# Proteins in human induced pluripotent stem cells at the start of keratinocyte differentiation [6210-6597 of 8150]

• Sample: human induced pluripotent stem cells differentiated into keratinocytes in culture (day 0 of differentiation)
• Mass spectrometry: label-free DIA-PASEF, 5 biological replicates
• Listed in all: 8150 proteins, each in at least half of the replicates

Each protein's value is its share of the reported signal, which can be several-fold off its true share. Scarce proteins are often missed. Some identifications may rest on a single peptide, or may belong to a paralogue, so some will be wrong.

Rank	Symbol	Abundance (ppm)	Found in
6210	FBXL20	13	5/5
6211	CDC42EP1	13	4/5
6212	UBR3	13	5/5
6213	BARD1	13	5/5
6214	TMEM129	13	5/5
6215	CHST3	13	5/5
6216	RC3H1	13	5/5
6217	DPCD	13	4/5
6218	AURKAIP1	13	5/5
6219	FAAH	13	5/5
6220	JADE2	13	5/5
6221	ATXN1	13	5/5
6222	PFDN5	13	5/5
6223	NUDT10	13	5/5
6224	UNC119	13	5/5
6225	SMYD4	13	5/5
6226	TRAPPC10	13	5/5
6227	CRACD	13	5/5
6228	ALPK3	13	4/5
6229	ST6GAL1	13	5/5
6230	LDLRAP1	13	5/5
6231	MTM1	13	5/5
6232	METTL17	13	5/5
6233	NEIL2	13	5/5
6234	KIF1C	13	5/5
6235	PLPP2	13	5/5
6236	ARL15	13	5/5
6237	BRCA2	13	5/5
6238	UXS1	13	5/5
6239	GLRX5	13	5/5
6240	MON1B	13	5/5
6241	CDK11A	13	4/5
6242	MMS22L	13	5/5
6243	RAB11A	13	5/5
6244	RECQL4	13	5/5
6245	RELB	13	5/5
6246	STK33	13	5/5
6247	SCO2	13	5/5
6248	FCSK	13	5/5
6249	ITSN2	13	5/5
6250	HYPK	13	5/5
6251	PIP5K1C	13	5/5
6252	SYT1	13	4/5
6253	TMEM126B	13	5/5
6254	ATAD5	13	5/5
6255	ZNF672	13	5/5
6256	AP4S1	13	5/5
6257	SLC27A2	13	5/5
6258	EXT1	13	5/5
6259	SECISBP2	13	5/5
6260	SOX12	13	5/5
6261	PPIC	13	5/5
6262	GPRC5C	13	5/5
6263	RCOR3	13	5/5
6264	POT1	13	5/5
6265	FLT1	13	5/5
6266	MYH16	12	3/5
6267	ATG2A	12	5/5
6268	NBPF5P	12	3/5
6269	MAST2	12	5/5
6270	ASNSD1	12	5/5
6271	D2HGDH	12	5/5
6272	PNPLA8	12	5/5
6273	IGSF8	12	5/5
6274	NFAT5	12	5/5
6275	TBC1D10A	12	5/5
6276	CENPO	12	5/5
6277	MRS2	12	5/5
6278	SGO1	12	5/5
6279	VMA22	12	5/5
6280	STK11IP	12	5/5
6281	TRIM3	12	5/5
6282	SLFN13	12	5/5
6283	FAM20A	12	5/5
6284	ZNF16	12	5/5
6285	COX11	12	5/5
6286	CHPT1	12	4/5
6287	TAF3	12	5/5
6288	ETFDH	12	5/5
6289	TLR10	12	5/5
6290	USP1	12	5/5
6291	CCDC71L	12	5/5
6292	CDK2AP1	12	5/5
6293	DNAJC1	12	5/5
6294	NCCRP1	12	5/5
6295	MMP15	12	5/5
6296	PLXNB1	12	5/5
6297	PANK2	12	5/5
6298	SLC29A2	12	5/5
6299	SFXN5	12	5/5
6300	CRIPT	12	5/5
6301	RIMOC1	12	5/5
6302	JPH4	12	5/5
6303	FKRP	12	5/5
6304	UBE3D	12	5/5
6305	DENND11	12	5/5
6306	ARHGAP39	12	4/5
6307	NUFIP1	12	5/5
6308	CRELD1	12	5/5
6309	NEO1	12	5/5
6310	MTG2	12	5/5
6311	SNAP47	12	5/5
6312	RAPGEF1	12	5/5
6313	CACFD1	12	4/5
6314	ARL5B	12	5/5
6315	NME6	12	5/5
6316	DCAF4	12	4/5
6317	MT-CO1	12	5/5
6318	IPO13	12	5/5
6319	ELF2	12	5/5
6320	MAP9	12	4/5
6321	KCT2	12	5/5
6322	CEP76	12	5/5
6323	NHLRC3	12	5/5
6324	GALK2	12	5/5
6325	TMEM39A	12	4/5
6326	UQCRH	12	5/5
6327	TTC39B	12	5/5
6328	FIZ1	12	5/5
6329	RETSAT	12	5/5
6330	RANBP17	12	5/5
6331	ACADS	12	5/5
6332	SOX15	12	5/5
6333	MAOA	12	5/5
6334	OGFOD2	12	5/5
6335	MRPL32	12	5/5
6336	CHST4	12	5/5
6337	CENPC	12	5/5
6338	SFT2D3	12	5/5
6339	WDR20	12	5/5
6340	TPRN	12	5/5
6341	ACP5	12	5/5
6342	CLDND1	12	5/5
6343	SHFL	12	5/5
6344	DDHD1	12	5/5
6345	PMM1	12	5/5
6346	NEDD4	12	5/5
6347	CRIPTO/CRIPTO3	12	5/5
6348	OTULINL	12	5/5
6349	TYRO3	12	5/5
6350	GRHL2	12	5/5
6351	GDAP2	12	5/5
6352	CSNK1G2	12	4/5
6353	BCL9	12	5/5
6354	ARRB1	12	5/5
6355	SEC22A	12	5/5
6356	NOVA1	12	4/5
6357	RNF14	12	5/5
6358	KAT14	12	5/5
6359	NCOA3	12	5/5
6360	CKAP2L	12	5/5
6361	HACE1	12	5/5
6362	CCDC93	12	5/5
6363	OLFML3	12	5/5
6364	NMRAL1	12	5/5
6365	CCDC186	12	5/5
6366	TCEAL2	12	5/5
6367	TXNRD2	12	5/5
6368	RABEPK	12	5/5
6369	ARR3	12	5/5
6370	CAPN15	12	5/5
6371	KBTBD8	12	5/5
6372	CLSTN1	12	5/5
6373	RNF123	12	5/5
6374	TMEM128	12	4/5
6375	MOB2	12	5/5
6376	NFKB1	12	5/5
6377	TATDN3	12	5/5
6378	THAP9	12	5/5
6379	FBXW9	12	5/5
6380	NOCT	12	5/5
6381	WDR45	12	5/5
6382	KCTD14	12	5/5
6383	MAPK12	12	5/5
6384	COMMD6	12	5/5
6385	SLC35A3	12	5/5
6386	TAP2	12	5/5
6387	FEM1A	12	5/5
6388	DIP2A	12	5/5
6389	SENP6	12	5/5
6390	GTF2A2	12	5/5
6391	ZDHHC17	12	5/5
6392	LARGE1	12	4/5
6393	COMMD9	12	5/5
6394	ASAP2	12	5/5
6395	CD55	12	5/5
6396	CCDC12	12	5/5
6397	ARFRP1	12	5/5
6398	MROH1	12	5/5
6399	MINK1	12	5/5
6400	ZBTB1	12	5/5
6401	GEMIN2	12	5/5
6402	NEXN	12	5/5
6403	FAM83G	12	5/5
6404	HINT3	12	5/5
6405	MIER3	12	5/5
6406	ZBTB21	12	5/5
6407	SASS6	12	5/5
6408	CCNC	12	5/5
6409	PHF20L1	12	5/5
6410	CRIP2	12	5/5
6411	GNA14	12	5/5
6412	ANGEL2	12	5/5
6413	SH3KBP1	12	5/5
6414	RNF41	12	5/5
6415	TTC7B	12	5/5
6416	FBXL15	12	5/5
6417	GPSM1	12	5/5
6418	TOR1B	12	5/5
6419	B3GALT6	12	5/5
6420	GRPEL2	12	5/5
6421	ATRIP	12	5/5
6422	PMAIP1	12	5/5
6423	HSCB	12	5/5
6424	MAP4K2	12	5/5
6425	HMGXB4	12	5/5
6426	PLPP1	12	5/5
6427	CMTM4	12	4/5
6428	RAPH1	12	5/5
6429	SPCS1	12	4/5
6430	UPRT	12	5/5
6431	ABRACL	12	5/5
6432	RBM4B	12	5/5
6433	CCND1	12	5/5
6434	ACSL1	12	5/5
6435	IGSF1	12	5/5
6436	SHANK2	12	5/5
6437	MYO5B	12	5/5
6438	DCD	12	5/5
6439	MRPL33	12	5/5
6440	MEAF6	12	5/5
6441	NFKB2	12	5/5
6442	CFAP410	12	5/5
6443	PPP2R3A	11	5/5
6444	TRAF4	11	5/5
6445	GFOD2	11	5/5
6446	TSPAN31	11	5/5
6447	KLHL4	11	5/5
6448	CYB561D2	11	5/5
6449	CBLC	11	4/5
6450	MARVELD3	11	5/5
6451	PANX1	11	5/5
6452	ERCC6	11	5/5
6453	LRRC8D	11	5/5
6454	WDSUB1	11	5/5
6455	ISCA1	11	5/5
6456	LGALS8	11	5/5
6457	RIN1	11	5/5
6458	TARBP1	11	5/5
6459	AP5Z1	11	5/5
6460	CDK18	11	5/5
6461	POMGNT2	11	5/5
6462	PUS7L	11	5/5
6463	LRP2	11	5/5
6464	ZMIZ2	11	5/5
6465	RMI1	11	5/5
6466	PTPRG	11	5/5
6467	MBIP	11	5/5
6468	B4GAT1	11	5/5
6469	TECPR1	11	5/5
6470	RIMS4	11	5/5
6471	CNTNAP1	11	5/5
6472	CENPQ	11	5/5
6473	FKBP9	11	5/5
6474	FAM111A	11	5/5
6475	PCMTD2	11	5/5
6476	PHYHD1	11	5/5
6477	RAB24	11	5/5
6478	STK11	11	5/5
6479	MFSD3	11	5/5
6480	PWWP2B	11	4/5
6481	VGLL1	11	4/5
6482	SLC6A8	11	5/5
6483	RBSN	11	5/5
6484	OR2M4	11	4/5
6485	LYRM4	11	5/5
6486	GCNT2	11	5/5
6487	RAI1	11	5/5
6488	LENG1	11	5/5
6489	AGO3	11	5/5
6490	SETD6	11	5/5
6491	C2CD4C	11	5/5
6492	TGM1	11	5/5
6493	FHIP1B	11	5/5
6494	DDX11L8	11	5/5
6495	ZDHHC12	11	5/5
6496	SH3GL3	11	5/5
6497	SSX7	11	4/5
6498	ERCC5	11	5/5
6499	EEF2KMT	11	5/5
6500	SP2	11	5/5
6501	ANK1	11	5/5
6502	GARRE1	11	5/5
6503	ZFYVE26	11	5/5
6504	PPP4R4	11	5/5
6505	CES1P1	11	4/5
6506	SLC15A4	11	5/5
6507	ZNF668	11	5/5
6508	TEDC1	11	5/5
6509	ZNF658B	11	3/5
6510	TIMM21	11	4/5
6511	B3GNT2	11	5/5
6512	ATG12	11	5/5
6513	RASA2	11	5/5
6514	RTN2	11	5/5
6515	ALKBH8	11	5/5
6516	TGOLN2	11	5/5
6517	MAPKAPK5	11	5/5
6518	TSEN2	11	5/5
6519	RECQL5	11	5/5
6520	MAP2K5	11	5/5
6521	MCM10	11	5/5
6522	ATP11A	11	5/5
6523	BCL7B	11	5/5
6524	KLHL11	11	5/5
6525	ERGIC2	11	5/5
6526	MAPKAPK2	11	5/5
6527	LETMD1	11	5/5
6528	GNG12	11	5/5
6529	POM121	11	5/5
6530	DDX25	11	5/5
6531	SMAP2	11	5/5
6532	GCHFR	11	5/5
6533	FBXW8	11	5/5
6534	GNB5	11	5/5
6535	DERPC	11	5/5
6536	FAIM	11	5/5
6537	MID1IP1	11	5/5
6538	DTX3	11	5/5
6539	WDR35	11	5/5
6540	LZTS2	11	5/5
6541	FHIP1A	11	5/5
6542	CENPI	11	5/5
6543	ARHGAP42	11	5/5
6544	ZNF624	11	5/5
6545	NAT1	11	5/5
6546	DMAC1	11	5/5
6547	TEX30	11	5/5
6548	SLC25A26	11	5/5
6549	POC1A	11	5/5
6550	RNF4	11	5/5
6551	PHF2	11	5/5
6552	KLHDC3	11	5/5
6553	ANKRD13A	11	5/5
6554	NAAA	11	5/5
6555	BET1L	11	3/5
6556	ANOS1	11	5/5
6557	MRTFA	11	5/5
6558	AP5B1	11	5/5
6559	SIRT6	11	5/5
6560	SSBP3	11	5/5
6561	TADA3	11	5/5
6562	PEDS1	11	5/5
6563	EPHA3	11	5/5
6564	ESS2	11	5/5
6565	ZNF8	11	5/5
6566	PALM	11	5/5
6567	SELENOO	11	5/5
6568	KIF3C	11	5/5
6569	BCL9L	11	5/5
6570	ZNF430	11	5/5
6571	HDDC3	11	5/5
6572	RAD54B	11	5/5
6573	PXYLP1	11	4/5
6574	G2E3	11	5/5
6575	KCTD3	11	5/5
6576	ARHGEF9	11	5/5
6577	PRELID1	11	5/5
6578	TMEM120A	11	5/5
6579	HMG20B	11	5/5
6580	KLF13	11	5/5
6581	NDN	11	5/5
6582	ZNF148	11	5/5
6583	TSPAN3	11	5/5
6584	TGFB1I1	11	5/5
6585	ITFG1	11	5/5
6586	ZNF618	11	5/5
6587	BRIP1	11	5/5
6588	H2BC17	11	5/5
6589	NXT1	11	5/5
6590	NRDE2	11	5/5
6591	CDC42BPA	11	5/5
6592	ST14	11	5/5
6593	OXR1	11	5/5
6594	COX16	11	5/5
6595	B2M	11	5/5
6596	SLC25A25	11	5/5
6597	LRRC20	11	5/5